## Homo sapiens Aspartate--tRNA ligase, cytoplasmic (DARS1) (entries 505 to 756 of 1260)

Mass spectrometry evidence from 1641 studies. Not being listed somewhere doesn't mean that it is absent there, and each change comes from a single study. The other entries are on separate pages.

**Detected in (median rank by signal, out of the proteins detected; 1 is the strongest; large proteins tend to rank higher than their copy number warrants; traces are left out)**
  Huh7 xenograft tumor (Homo sapiens with Mus musculus) — #510 of 4400 (1 study)
  AC16 cells (Homo sapiens with Severe acute respiratory syndrome coronavirus 2) — #510 of 4400 (1 study)
  pelvis — #570 of 5400 (1 study)
  induced hepatocytes — #590 of 5900 (1 study)
  SCaBER cells — #570 of 5400 (1 study)
  LPS141 cells — #630 of 6600 (1 study)
  BxPC-3 cells — #450 of 3300 (3 studies, 320 to 460)
  neural stem cells — #710 of 8400 (2 studies, 580 to 840)
  low-grade serous ovarian carcinoma cell lines — #580 of 5500 (1 study)
  bone marrow — #480 of 3800 (2 studies, 330 to 640)
  kidney tubulointerstitium — #650 of 6800 (1 study)
  Hs 766T cells — #380 of 2400 (2 studies, 310 to 460)
  colon organoids — #460 of 3300 (3 studies, 380 to 610)
  A549 cells (Homo sapiens with Severe acute respiratory syndrome coronavirus 2) — #500 of 4100 (4 studies, 370 to 1100)
  WI-38 cells — #400 of 2500 (1 study)
  vertebra — #600 of 5700 (1 study)
  coronary artery smooth muscle cells — #480 of 3600 (2 studies, 440 to 520)
  SK-HEP-1 cells — #480 of 3600 (1 study)
  myoblasts (Homo sapiens with Zika virus) — #460 of 3300 (1 study)
  451Lu cells — #500 of 4000 (1 study)
  umbilical cord blood — #380 of 2200 (1 study)
  iPSC-derived cardiomyocytes — #550 of 4600 (8 studies, middle half 490 to 660)
  olfactory neuroepithelial cells — #440 of 2900 (1 study)
  KM12SM cells — #660 of 6700 (1 study)
  brainstem — #510 of 4000 (1 study)
  pericytes (Homo sapiens with Severe acute respiratory syndrome coronavirus 2) — #650 of 6500 (1 study)
  microglia — #690 of 7200 (1 study)
  MKN cells — #380 of 2200 (1 study)
  HEL cells — #600 of 5500 (1 study)
  pheochromocytoma cells — #490 of 3600 (1 study)
  epidermis of skin equivalent — #500 of 3700 (1 study)
  mammary xenograft tumor (Homo sapiens with Mus musculus) — #740 of 8100 (1 study)
  iPSC-derived dopaminergic neurons — #770 of 8800 (1 study)
  SK-BR-3 cells — #620 of 5600 (3 studies, 560 to 1600)
  craniopharyngioma — #500 of 3600 (1 study)
  platelets — #460 of 3100 (7 studies, 360 to 730)
  cardiac endothelial cells — #760 of 8400 (1 study)
  dermal fibroblasts — #610 of 5300 (10 studies, middle half 390 to 850)
  hepatic progenitor cells — #490 of 3400 (1 study)
  brain — #570 of 4700 (5 studies, 320 to 860)
  SF188 cells — #440 of 2800 (1 study)
  dermal lymphatic endothelial cells — #580 of 4600 (1 study)
  kidney cortex — #580 of 4600 (2 studies)
  SUIT-2 cells — #410 of 2300 (2 studies, 390 to 420)
  entorhinal cortex — #590 of 4800 (1 study)
  podocytes — #440 of 2700 (2 studies, 300 to 580)
  T-ALL cells — #590 of 4800 (2 studies, 510 to 670)
  peripheral blood mononuclear cells — #660 of 5900 (5 studies, 240 to 840)
  premotor cortex — #520 of 3700 (1 study)
  CD4+ T cells — #620 of 5200 (4 studies, 400 to 930)
  endothelial cells — #450 of 2700 (2 studies, 390 to 500)
  paraganglioma — #510 of 3500 (1 study)
  A375R cells — #650 of 5600 (1 study)
  esophagus — #460 of 2800 (6 studies, 280 to 1100)
  thymus — #480 of 3100 (1 study)
  Tig120 fibroblasts — #510 of 3500 (1 study)
  sperm — #440 of 2600 (9 studies, middle half 270 to 750)
  HFE cells — #360 of 1700 (1 study)
  iPSC-derived cardiomyocyte differentiation culture — #580 of 4400 (1 study)
  intestinal organoid monolayers (Homo sapiens with microbial community) — #700 of 6300 (1 study)
  HFF-1 cells — #610 of 4700 (4 studies, 330 to 660)
  colon — #580 of 4300 (9 studies, middle half 490 to 1000)
  KGN cells — #570 of 4100 (3 studies, 440 to 770)
  hippocampal graft (Homo sapiens with Mus musculus) — #780 of 7600 (1 study)
  breast cell lines — #430 of 2300 (1 study)
  HCC38 cells — #280 of 960 (1 study)
  skull — #580 of 4200 (2 studies, 540 to 620)
  macrophages — #540 of 3600 (2 studies, 470 to 600)
  LN-229 cells — #400 of 2000 (2 studies, 220 to 570)
  HK-2 cells (Homo sapiens with Severe acute respiratory syndrome coronavirus 2) — #590 of 4300 (1 study)
  endometrium — #570 of 4000 (1 study)
  iPSC-derived astrocytes — #750 of 6800 (4 studies, 370 to 850)
  bone marrow-derived mesenchymal stromal cells — #230 of 650 (1 study)
  iPSC-derived microglia — #630 of 4800 (4 studies, 450 to 1100)
  RERF-LC-KJ cells — #520 of 3300 (1 study)
  olfactory bulb — #500 of 3000 (2 studies, 340 to 660)
  brain endothelial cells — #840 of 8500 (1 study)
  proximal tubular epithelial cells — #730 of 6400 (1 study)
  liver endothelial cells — #840 of 8400 (1 study)
  ECRF24 cells — #530 of 3300 (1 study)
  HMC3 cells — #830 of 8100 (2 studies, 360 to 1300)
  786-O cells — #370 of 1600 (3 studies, 48 to 390)
  ileum — #550 of 3500 (1 study)
  skin organoid epidermis — #780 of 7100 (1 study)
  left atrial appendage — #440 of 2200 (1 study)
  SK-MEL-2 cells — #760 of 6600 (1 study)
  valve interstitial cells — #820 of 7600 (1 study)
  myospheres — #470 of 2500 (1 study)
  SK-N-SH cells (Homo sapiens with Severe acute respiratory syndrome coronavirus 2) — #640 of 4600 (1 study)
  VM-Cub-1 cells — #460 of 2400 (1 study)
  HK-2 cells — #640 of 4600 (2 studies, 540 to 750)
  colon mucosa — #580 of 3700 (4 studies, 490 to 790)
  iPSC-derived macrophages — #640 of 4500 (4 studies, 400 to 2700)
  high-grade glioma — #560 of 3500 (2 studies, 470 to 640)
  cytotrophoblast progenitor cells — #520 of 2900 (1 study)
  pancreatic stellate cells — #500 of 2800 (2 studies, 270 to 730)
  C3A cells — #560 of 3400 (1 study)
  1411H cells — #440 of 2100 (1 study)
  CD8+ T cell clones — #510 of 2800 (1 study)
  head and neck squamous cell carcinoma tumor — #920 of 9200 (1 study)
  mature monocyte-derived dendritic cells — #590 of 3800 (1 study)
  epidermis — #420 of 1900 (5 studies, 290 to 600)
  adrenal gland — #770 of 6300 (3 studies, 630 to 790)
  regulatory T cells — #540 of 3100 (1 study)
  brain organoids (Homo sapiens with Oropouche virus) — #700 of 5200 (1 study)
  breast — #630 of 4200 (4 studies, 540 to 1200)
  OCI cells — #520 of 2900 (1 study)
  liver microtissues — #350 of 1300 (1 study)
  oocytes — #430 of 1900 (1 study)
  primary hepatocytes — #680 of 4900 (3 studies, 660 to 940)
  H1975 cells — #540 of 3000 (1 study)
  thyroid gland — #620 of 4000 (3 studies, 590 to 650)
  intestinal organoids — #340 of 1200 (2 studies, 270 to 410)
  CD3+ T cells — #550 of 3100 (1 study)
  iPSC-derived midbrain dopaminergic neurons — #810 of 6800 (2 studies, 770 to 850)
  pancreatic tumor stroma — #430 of 1900 (1 study)
  bile — #440 of 2000 (2 studies, 380 to 510)
  maternal-fetal contact region — #340 of 1200 (1 study)
  choroid plexus organoids — #790 of 6300 (1 study)
  small airway — #510 of 2600 (1 study)
  HFF-1 cells (Homo sapiens with Monkeypox virus) — #550 of 3000 (1 study)
  kidney organoids — #620 of 3800 (2 studies, 580 to 650)
  lung — #560 of 3200 (10 studies, middle half 430 to 990)
  pancreatic duct-like organoids — #650 of 4200 (1 study)
  HSMM-C3 cells — #640 of 4100 (1 study)
  kidney endothelial cells — #920 of 8500 (1 study)
  HGEK-16 gingival keratinocytes — #560 of 3100 (1 study)
  CD8+ T cells — #490 of 2400 (4 studies, 300 to 850)
  RH36 cells — #660 of 4300 (1 study)
  lung endothelial cells — #930 of 8500 (1 study)
  skeletal muscle myotubes — #590 of 3400 (2 studies, 320 to 860)
  fibroblastic foci — #450 of 2000 (2 studies, 330 to 580)
  monocyte-derived macrophages — #630 of 3900 (10 studies, middle half 500 to 830)
  MD55A3 cells — #890 of 7700 (1 study)
  HGEK-16 gingival keratinocytes (Homo sapiens with Aggregatibacter aphrophilus with Aggregatibacter actinomycetemcomitans) — #580 of 3300 (1 study)
  neutrophils — #560 of 3100 (4 studies, 310 to 830)
  mature monocyte-derived dendritic cells (Homo sapiens with human herpesvirus 2) — #640 of 3800 (1 study)
  HMEC-1 cells — #600 of 3300 (1 study)
  monocyte-derived mature dendritic cells — #640 of 3900 (1 study)
  H226 cells — #580 of 3100 (1 study)
  hepatocytes — #620 of 3500 (7 studies, 510 to 960)
  skin-derived mast cells — #660 of 4100 (1 study)
  coronary artery endothelial cells — #650 of 3900 (4 studies, 510 to 980)
  hepatocyte spheroids — #590 of 3200 (3 studies, 560 to 890)
  WPMY-1 cells — #570 of 3100 (1 study)
  SU-DIPGXIII cells — #530 of 2600 (1 study)
  LM3 cells — #750 of 5300 (1 study)
  CuFi-5 cells — #630 of 3700 (1 study)
  upper respiratory tract swabs (Homo sapiens with Severe acute respiratory syndrome coronavirus 2) — #360 of 1200 (1 study)
  epidermal keratinocytes — #570 of 2900 (3 studies, 520 to 680)
  H1944 cells — #540 of 2700 (1 study)
  mature monocyte-derived dendritic cells (Homo sapiens with human herpesvirus 1) — #640 of 3800 (1 study)
  colorectal adenoma — #760 of 5200 (2 studies, 660 to 850)
  prostate cancer cells — #710 of 4500 (4 studies, 420 to 970)
  monocyte-derived dendritic cells — #490 of 2100 (1 study)
  skin — #620 of 3400 (11 studies, middle half 500 to 770)
  blood neutrophils — #630 of 3500 (10 studies, middle half 540 to 1100)
  colon goblet cells — #870 of 6800 (1 study)
  left atrium — #770 of 5300 (1 study)
  sputum — #500 of 2200 (2 studies, 220 to 780)
  right atrium — #770 of 5200 (2 studies, 760 to 790)
  monocyte-derived mature dendritic cells (Homo sapiens with Human alphaherpesvirus 2) — #660 of 3900 (1 study)
  liver — #730 of 4700 (21 studies, middle half 620 to 980)
  RT-112 cells — #540 of 2600 (2 studies, 280 to 810)
  conventional CD4+ T cells — #590 of 3000 (1 study)
  MDA-MB-415 cells — #690 of 4000 (1 study)
  cardiac organoids — #780 of 5200 (2 studies, 660 to 910)
  liver spheroids — #660 of 3700 (2 studies, 570 to 750)
  umbilical vein endothelial cells — #700 of 4100 (6 studies, 320 to 1300)
  HGEK-16 gingival keratinocytes (Homo sapiens with Aggregatibacter aphrophilus) — #630 of 3300 (1 study)
  intestinal epithelial cell monolayers — #810 of 5500 (1 study)
  RPE1 cells — #610 of 3000 (5 studies, 420 to 1000)
  cerebral cortex — #750 of 4600 (6 studies, 530 to 980)
  internal thoracic artery endothelial cells — #600 of 3000 (1 study)
  monocyte-derived mature dendritic cells (Homo sapiens with Human alphaherpesvirus 1) — #690 of 3900 (1 study)
  SNU-475 cells — #360 of 1000 (1 study)
  uterine fluid — #550 of 2400 (1 study)
  iPSC-derived skeletal muscle cells — #380 of 1200 (1 study)
  glomeruli — #700 of 3800 (2 studies, 610 to 790)
  BE(2)-C cells — #840 of 5400 (2 studies, 680 to 1000)
  HFF cells infected with parasites (Toxoplasma gondii with Homo sapiens) — #720 of 4000 (1 study)
  aortic smooth muscle cells — #820 of 5300 (1 study)
  cardiac microtissue — #650 of 3300 (1 study)
  frontal lobe — #620 of 3000 (1 study)
  AMO-1 cells — #720 of 3900 (2 studies, 680 to 770)
  brown adipocytes — #640 of 3100 (1 study)
  SUIT-2.028 cells — #480 of 1700 (1 study)
  pancreatic cancer cell lines — #680 of 3500 (1 study)
  LX-2 cells — #990 of 7300 (2 studies, 730 to 1200)
  2-cell embryo — #900 of 6100 (1 study)
  SCC61 cells — #670 of 3300 (1 study)
  esophageal epithelium — #580 of 2500 (1 study)
  hippocampus — #750 of 4100 (4 studies, 460 to 1100)
  WM-266-4 cells — #580 of 2500 (1 study)
  testicular peritubular cells — #590 of 2600 (2 studies)
  endothelial colony forming cells — #1100 of 8300 (1 study)
  hepatocyte-like cells — #670 of 3300 (1 study)
  bone marrow mesenchymal stem cells — #630 of 2900 (2 studies, 400 to 860)
  embryo — #400 of 1200 (1 study)
  iPSC-derived endothelial cells — #970 of 6700 (1 study)
  teratoma — #690 of 3400 (1 study)
  air-liquid interface bronchial epithelial cultures (Homo sapiens with Rhinovirus C) — #520 of 1900 (1 study)
  SQ20B cells — #680 of 3200 (1 study)
  blood outgrowth endothelial cells — #1100 of 8300 (1 study)
  Hs68 cells — #410 of 1200 (1 study)
  subcutaneous adipose tissue — #760 of 3900 (3 studies, 500 to 1400)
  cortical neurons — #560 of 2200 (1 study)
  interventricular septum — #900 of 5400 (1 study)
  skin tumor — #980 of 6500 (1 study)
  prostate — #840 of 4700 (2 studies, 800 to 870)
  transplanted colon organoids — #840 of 4700 (1 study)
  kidney — #680 of 3100 (8 studies, middle half 480 to 860)
  temporal cortex — #850 of 4800 (2 studies, 790 to 920)
  H292 cells — #500 of 1700 (1 study)
  MDA-MB-435 cells — #560 of 2000 (1 study)
  HGEK-16 gingival keratinocytes (Homo sapiens with Aggregatibacter actinomycetemcomitans) — #710 of 3300 (1 study)
  intervertebral disc — #460 of 1400 (1 study)
  ascending colon — #590 of 2300 (1 study)
  white matter — #630 of 2600 (5 studies, 430 to 920)
  jejunal mucosa — #1000 of 6400 (1 study)
  SK-N-BE(2)-C cells — #850 of 4700 (1 study)
  N/TERT-1 keratinocytes — #1000 of 6900 (1 study)
  LM2 cells — #1100 of 7400 (1 study)
  cerebellum — #760 of 3700 (5 studies, 450 to 960)
  medulla oblongata — #680 of 2900 (1 study)
  epithelial cells — #670 of 2900 (1 study)
  ovary — #750 of 3600 (2 studies, 570 to 930)
  OMM2.5 cells — #730 of 3400 (1 study)
  endometrial organoids — #410 of 1100 (1 study)
  stratum corneum — #760 of 3500 (1 study)
  rectal cancer — #810 of 4000 (1 study)
  dermis — #640 of 2500 (2 studies, 630 to 660)
  blood — #400 of 950 (3 studies, 390 to 460)
  epithelium overlying fibroblastic foci — #650 of 2500 (1 study)
  nasal secretions — #480 of 1400 (1 study)
  occipital cortex — #800 of 3800 (1 study)
  glomerulus — #560 of 1800 (4 studies, 420 to 770)
  intermediate monocytes — #840 of 4100 (1 study)
  MSTO-211H spheroids — #250 of 360 (1 study)
  olfactory mucosa — #770 of 3300 (1 study)
  right atrial appendage — #840 of 3900 (1 study)
  hTERT-BJ-5ta fibroblasts — #650 of 2300 (1 study)
  cholangiocytes — #1200 of 7500 (1 study)
  blood serum — #490 of 1300 (1 study)
  MKN45 cells — #670 of 2400 (1 study)
  kidney tubules — #950 of 5000 (1 study)
  QH cells — #810 of 3500 (1 study)
  SGBS preadipocytes — #700 of 2600 (1 study)
  endometrial stromal cells — #480 of 1300 (1 study)
  parietal cortex — #830 of 3700 (1 study)
  glioblastoma stem cells — #740 of 2900 (2 studies, 420 to 1100)
  adipocytes — #840 of 3700 (2 studies, 340 to 1300)